Isoform of A0A9L0RV09, NADH dehydrogenase [ubiquinone] 1 alpha subcomplex subunit 11 (NDUFA11) in Equus caballus

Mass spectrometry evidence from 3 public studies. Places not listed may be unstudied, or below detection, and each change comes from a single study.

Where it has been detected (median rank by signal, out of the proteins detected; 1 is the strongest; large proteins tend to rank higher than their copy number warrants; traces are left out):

left ventricle | #360 of 2700 (1 study)
right atrium | #400 of 3000 (1 study)
left atrium | #440 of 2800 (2 studies, 410 to 480)
common digital extensor tendon | #2000 of 3800 (1 study)
superficial digital flexor tendon | #3200 of 4600 (1 study)